== NADH dehydrogenase [ubiquinone] 1 beta subcomplex subunit 7 (Ndufb7), Mus musculus (entries 1 to 208 of 416) ==

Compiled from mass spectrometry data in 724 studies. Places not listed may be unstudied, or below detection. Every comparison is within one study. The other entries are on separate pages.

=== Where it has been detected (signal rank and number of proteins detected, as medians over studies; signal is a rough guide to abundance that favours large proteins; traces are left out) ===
  left ventricle | no. 210 of 4700 (6 studies, 120 to 380)
  right ventricle | no. 220 of 4800 (4 studies, 140 to 280)
  skeletal muscle fibers | no. 130 of 1500 (3 studies, 88 to 230)
  colon epithelium (Mus musculus with Citrobacter rodentium) | no. 290 of 6300 (1 study)
  muscle-tendon junction | no. 220 of 3400 (1 study)
  left atrium | no. 290 of 5300 (2 studies, 87 to 490)
  right atrium | no. 320 of 5500 (2 studies, 100 to 540)
  heart | no. 270 of 3300 (39 studies, middle half 210 to 390)
  brown adipose tissue | no. 320 of 3800 (12 studies, middle half 220 to 520)
  tendon | no. 370 of 3600 (1 study)
  hepatocytes | no. 370 of 3600 (6 studies, 280 to 1200)
  diaphragm | no. 490 of 6100 (1 study)
  soleus muscle | no. 330 of 2700 (9 studies, middle half 290 to 420)
  dentate gyrus | no. 410 of 3800 (2 studies, 310 to 510)
  quadriceps muscle | no. 370 of 3100 (3 studies, 130 to 520)
  skeletal muscle | no. 380 of 3200 (17 studies, middle half 290 to 630)
  extensor digitorum longus muscle | no. 400 of 3400 (2 studies, 380 to 420)
  gastrocnemius muscle | no. 380 of 3100 (6 studies, 270 to 860)
  hippocampal neurons | no. 640 of 8000 (1 study)
  gastric epithelial cells | no. 480 of 4400 (1 study)
  hypothalamus | no. 510 of 5000 (8 studies, middle half 400 to 580)
  heart infarct border zone | no. 390 of 2900 (1 study)
  heart left ventricle | no. 370 of 2500 (8 studies, middle half 290 to 490)
  cardiomyocytes | no. 300 of 1600 (4 studies, 160 to 350)
  splenic red pulp macrophages | no. 680 of 6400 (1 study)
  intestinal epithelial cells | no. 730 of 7300 (1 study)
  primary hepatocytes | no. 660 of 4900 (2 studies, 300 to 1000)
  intestinal smooth muscle | no. 300 of 960 (1 study)
  cardiac outflow tract | no. 760 of 6200 (1 study)
  stomach | no. 850 of 7700 (3 studies, 590 to 1300)
  brain endothelial cells | no. 690 of 4900 (4 studies, 550 to 750)
  Purkinje cells | no. 510 of 2600 (1 study)
  kidney glomerulus | no. 930 of 8800 (1 study)
  pancreatic islets | no. 770 of 5900 (5 studies, 610 to 1500)
  tibialis anterior muscle | no. 440 of 1900 (4 studies, 310 to 530)
  peritoneal macrophages | no. 820 of 6800 (1 study)
  kidney | no. 700 of 4600 (27 studies, middle half 570 to 860)
  muscle | no. 610 of 3500 (3 studies, 460 to 710)
  superior mesenteric artery | no. 520 of 2400 (1 study)
  liver-recruited macrophages | no. 730 of 4600 (1 study)
  medial prefrontal cortex | no. 530 of 2400 (1 study)
  prefrontal cortex | no. 900 of 6200 (3 studies, 460 to 1100)
  brainstem | no. 810 of 5000 (2 studies, 510 to 1100)
  triceps brachii muscle | no. 520 of 2000 (1 study)
  intestinal villus | no. 380 of 1000 (1 study)
  intestinal crypt (Paneth cell-enriched) | no. 370 of 1000 (1 study)
  cerebellum | no. 710 of 3500 (12 studies, middle half 570 to 1400)
  corpus callosum | no. 860 of 5100 (2 studies, 650 to 1100)
  hippocampal CA pyramidal cell layer | no. 740 of 3800 (1 study)
  pluripotent stem cells | no. 1000 of 7000 (1 study)
  MIN6 cells | no. 920 of 5600 (2 studies, 440 to 1400)
  kidney cortex | no. 510 of 1700 (2 studies, 380 to 640)
  adipose tissue | no. 990 of 6500 (1 study)
  frontal cortex | no. 920 of 5400 (2 studies, 440 to 1400)
  ventral tegmental area | no. 710 of 3200 (1 study)
  CGR8 cells | no. 970 of 6000 (1 study)
  distal colon | no. 970 of 6000 (1 study)
  motor cortex | no. 570 of 2100 (1 study)
  medial forebrain bundle | no. 490 of 1500 (1 study)
  brain | no. 920 of 5000 (41 studies, middle half 740 to 1200)
  proximal colon | no. 1000 of 5900 (1 study)
  colon epithelial cells | no. 900 of 4700 (5 studies, 550 to 2700)
  hepatoma cells | no. 1200 of 8600 (1 study)
  gonadal white adipocytes | no. 1200 of 7600 (1 study)
  cerebral cortex | no. 920 of 4800 (14 studies, middle half 710 to 1500)
  caudate putamen | no. 510 of 1500 (1 study)
  renal proximal tubule cells | no. 610 of 2000 (1 study)
  striatum | no. 920 of 4600 (10 studies, middle half 660 to 1100)
  sperm | no. 880 of 4200 (3 studies, 450 to 1000)
  bone marrow inflammatory monocytes | no. 1100 of 6700 (1 study)
  thalamus | no. 980 of 5200 (2 studies, 510 to 1500)
  KP-1 cells | no. 850 of 3600 (1 study)
  hippocampus | no. 920 of 4300 (42 studies, middle half 670 to 1300)
  ventral mesencephalon | no. 540 of 1500 (1 study)
  glomerulus | no. 1000 of 5100 (4 studies, 660 to 2000)
  epididymal white adipose tissue | no. 990 of 4800 (5 studies, 580 to 1700)
  cortex | no. 830 of 3400 (4 studies, 580 to 1300)
  spinal cord | no. 840 of 3400 (4 studies, 600 to 1300)
  abscess interface (Mus musculus with Staphylococcus aureus) | no. 680 of 2200 (1 study)
  calvarial osteoblasts | no. 1000 of 4800 (1 study)
  dentate gyrus granule cell layer | no. 920 of 3700 (1 study)
  large intestine | no. 1300 of 7300 (1 study)
  hematopoietic progenitor cells | no. 1200 of 6600 (1 study)
  KPK cells | no. 930 of 3700 (1 study)
  flexor digitorum brevis muscle | no. 630 of 1700 (1 study)
  marginal zone B cells | no. 1100 of 4900 (1 study)
  splenic marginal zone B cells | no. 1100 of 4900 (1 study)
  liver | no. 1100 of 4800 (84 studies, middle half 800 to 1600)
  pancreas | no. 1300 of 7000 (3 studies, 860 to 1500)
  nucleus accumbens | no. 650 of 1700 (2 studies, 550 to 750)
  C2C12 myotubes | no. 970 of 3700 (4 studies, 610 to 2100)
  subcutaneous white adipose tissue | no. 1200 of 6100 (3 studies, 920 to 2000)
  intestine | no. 1300 of 6000 (4 studies, 620 to 2500)
  ileum | no. 1300 of 6100 (1 study)
  circle of Willis | no. 1000 of 4000 (1 study)
  oocytes and preimplantation embryos | no. 840 of 2600 (1 study)
  subcutaneous adipose tissue | no. 1500 of 8700 (1 study)
  thymus | no. 1500 of 7800 (3 studies, 1300 to 2100)
  kidney tubules | no. 1300 of 6100 (2 studies, 1300 to 1400)
  cortico-hippocampal neurons | no. 1100 of 3800 (1 study)
  pancreatic epithelial cells | no. 1300 of 5400 (1 study)
  Hoxb8-derived macrophages | no. 1300 of 5100 (2 studies, 890 to 1700)
  gonadal adipose tissue | no. 1500 of 6400 (1 study)
  small intestine epithelium | no. 1200 of 4200 (2 studies, 1100 to 1300)
  glomeruli | no. 1900 of 9700 (1 study)
  cone photoreceptors | no. 630 of 1100 (1 study)
  visceral adipose tissue | no. 1800 of 8700 (1 study)
  jejunum | no. 1400 of 5400 (3 studies, 790 to 2200)
  cecum | no. 1200 of 4200 (1 study)
  forebrain excitatory neurons | no. 1300 of 4700 (1 study)
  primary myoblasts | no. 1400 of 5000 (2 studies, 1200 to 1500)
  cultured microglia | no. 1600 of 7000 (1 study)
  muscle stem cells | no. 1500 of 5900 (2 studies, 940 to 2100)
  cortical GFP-negative cells | no. 1300 of 3900 (2 studies, 1200 to 1300)
  BV-2 cells | no. 1600 of 6000 (3 studies, 1300 to 2000)
  intestinal crypts | no. 1200 of 3800 (2 studies, 400 to 2100)
  γδT17 cells | no. 1600 of 6100 (1 study)
  retina | no. 1300 of 3800 (14 studies, middle half 1000 to 1500)
  osteoclasts | no. 1200 of 3400 (1 study)
  hippocampal graft (Homo sapiens with Mus musculus) | no. 1800 of 7600 (1 study)
  thoracic aorta | no. 1400 of 4400 (2 studies, 540 to 2200)
  colon | no. 1300 of 3700 (8 studies, middle half 1100 to 1400)
  colon (Mus musculus with Citrobacter rodentium) | no. 1400 of 4700 (1 study)
  aorta | no. 1300 of 4000 (4 studies, 870 to 1800)
  intestinal organoids | no. 1400 of 4600 (3 studies, 190 to 2800)
  microglia | no. 1700 of 6000 (9 studies, middle half 1600 to 2300)
  dorsal root ganglion | no. 1900 of 7900 (3 studies, 1300 to 2100)
  back skin dermis | no. 940 of 1900 (1 study)
  spleen | no. 1800 of 7000 (10 studies, middle half 1400 to 2400)
  small intestine | no. 1700 of 6000 (2 studies, 730 to 2700)
  embryonic cerebral cortex | no. 1700 of 6200 (2 studies, 1500 to 2000)
  fetal liver HSPCs | no. 1400 of 3800 (1 study)
  Hoxb8 progenitor cells | no. 1500 of 4800 (1 study)
  olfactory bulb | no. 1300 of 3600 (3 studies, 530 to 1400)
  cortical neurons | no. 1600 of 5200 (8 studies, middle half 1200 to 2100)
  neural retina | no. 1800 of 6200 (2 studies, 1700 to 1800)
  GT1-7 cells | no. 1400 of 3700 (1 study)
  prostate | no. 1200 of 3100 (2 studies, 1000 to 1400)
  primary neurons | no. 2200 of 9200 (1 study)
  aortic root | no. 1100 of 2400 (1 study)
  CD4+ T cells | no. 1900 of 6600 (8 studies, middle half 1600 to 2300)
  ear dermis | no. 1000 of 2000 (1 study)
  bone marrow | no. 1900 of 6200 (3 studies, 620 to 2500)
  mixed forebrain culture | no. 1400 of 3300 (1 study)
  colon absorptive progenitor cells | no. 980 of 1600 (1 study)
  astrocytes | no. 2000 of 6800 (2 studies, 530 to 3500)
  immortalized bone marrow-derived macrophages | no. 1600 of 4300 (4 studies, 1400 to 2700)
  cultured hippocampal neurons | no. 1700 of 4400 (1 study)
  neuroblastoma tumor | no. 2300 of 8200 (2 studies, 1700 to 2900)
  colon crypt stem cells | no. 1000 of 1600 (1 study)
  pancreatic cancer organoids | no. 1800 of 5100 (1 study)
  B cells | no. 2000 of 6000 (3 studies, 1800 to 3900)
  peritoneal mast cells | no. 1800 of 4700 (1 study)
  colon enterocytes | no. 990 of 1500 (1 study)
  bone marrow pro/pre-B cells | no. 1700 of 4200 (1 study)
  testis | no. 2000 of 6200 (6 studies, 920 to 7400)
  lung | no. 2000 of 5800 (17 studies, middle half 1300 to 2400)
  cecal submucosal edema | no. 1200 of 2100 (1 study)
  preCFU-E bone marrow progenitors | no. 1700 of 4400 (1 study)
  cortical cultures (Mus musculus with Human alphaherpesvirus 1) | no. 1700 of 4100 (1 study)
  cortical cultures | no. 1700 of 4200 (1 study)
  ovary | no. 2200 of 6900 (2 studies, 1700 to 2700)
  activated B cells | no. 2400 of 7800 (2 studies, 2300 to 2400)
  back skin | no. 1600 of 3600 (1 study)
  T cells | no. 2100 of 6100 (3 studies, 1500 to 3400)
  peritoneal exudate cells | no. 1900 of 4700 (1 study)
  kidney (Mus musculus with Mouse kidney parvovirus) | no. 1200 of 2100 (1 study)
  sciatic nerve | no. 2200 of 6400 (5 studies, 1700 to 3300)
  reticulocytes | no. 1200 of 2000 (1 study)
  macrophages | no. 2000 of 5500 (2 studies, 1600 to 2500)
  C2C12 cells | no. 2200 of 6100 (2 studies, 1900 to 2400)
  blood progenitor cells | no. 2500 of 8300 (1 study)
  preMegE bone marrow progenitors | no. 1800 of 4200 (1 study)
  spinal cord stem cell cultures | no. 2000 of 4900 (1 study)
  spleen B cells | no. 2200 of 5900 (2 studies, 1800 to 2600)
  CLU177 cells | no. 1800 of 4100 (1 study)
  forebrain | no. 2500 of 7600 (1 study)
  mesangial cells | no. 1700 of 3500 (1 study)
  preosteoclasts | no. 2100 of 5600 (1 study)
  Y1 cells | no. 1700 of 3400 (1 study)
  embryonic fibroblasts | no. 2300 of 6400 (19 studies, middle half 1900 to 3100)
  granulosa cells | no. 1600 of 3200 (1 study)
  tail tendon | no. 1400 of 2300 (1 study)
  liver sinusoidal endothelial cells | no. 2400 of 6500 (1 study)
  naive CD8+ T cells | no. 2000 of 4700 (2 studies, 2000 to 2100)
  pulmonary artery smooth muscle cells | no. 1400 of 2200 (1 study)
  Hoxb8-derived neutrophils | no. 1900 of 3900 (1 study)
  CD8+ T cells | no. 2500 of 6800 (10 studies, middle half 2100 to 2900)
  fibroblasts | no. 2400 of 6400 (2 studies, 2000 to 2800)
  full-grown oocytes | no. 1400 of 2200 (1 study)
  glomerular endothelial cells | no. 1900 of 4000 (1 study)
  oocytes | no. 2100 of 4700 (2 studies, 1700 to 2500)
  pancreatic cancer cells | no. 2600 of 7100 (1 study)
  podocytes | no. 1800 of 3500 (1 study)
  bone marrow-derived macrophages | no. 2400 of 6300 (6 studies, 1800 to 4800)
  TtT/GF cells | no. 1400 of 2000 (1 study)
  natural killer cells | no. 2100 of 4600 (2 studies, 980 to 3200)
  NCU10K cells | no. 1900 of 3600 (1 study)
  mast cells | no. 2500 of 6600 (1 study)
  RAW264.7 cells | no. 2300 of 5300 (3 studies, 1500 to 3300)
  Neuro-2a cells | no. 2500 of 5500 (2 studies, 1900 to 3000)
  AML cells | no. 2500 of 5600 (1 study)
  pelvis | no. 2600 of 6100 (1 study)
  lung tumor | no. 2400 of 5000 (2 studies, 1800 to 2900)
  alveolar macrophages | no. 2100 of 4000 (1 study)
  small cell lung cancer cells | no. 2600 of 5700 (1 study)
  MutuDC cells | no. 2700 of 6400 (1 study)
  bone marrow monocytes | no. 2200 of 4100 (1 study)